## sri (Sorcin), Danio rerio [F1R4I7]

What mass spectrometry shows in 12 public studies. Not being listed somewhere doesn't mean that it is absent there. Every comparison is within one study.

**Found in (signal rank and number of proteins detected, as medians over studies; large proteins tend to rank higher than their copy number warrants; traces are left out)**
  endothelial cells [rank 290 of 2000 (1 study)]
  atrium [rank 620 of 5300 (1 study)]
  ventricle [rank 790 of 5000 (1 study)]
  larva [rank 430 of 1300 (1 study)]
  testis [rank 460 of 1100 (1 study)]
  liver [rank 1000 of 5200 (1 study)]
  eye [rank 800 of 2700 (1 study)]
  larval trunk [rank 1300 of 5700 (1 study)]
  PAC2 cells [rank 1600 of 6400 (1 study)]
  sperm [rank 1500 of 4700 (1 study)]
  embryo [rank 1200 of 2700 (2 studies, 780 to 1700)]

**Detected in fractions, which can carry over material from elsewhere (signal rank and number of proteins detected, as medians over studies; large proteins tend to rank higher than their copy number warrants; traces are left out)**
  lens, cortex [rank 450 of 1600 (1 study)]

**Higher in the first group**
  day 28 (late stationary phase) vs day 4 (early exponential phase) [zebrafish PAC2 embryonic cell line cultured cells]: 2.3x (n=3)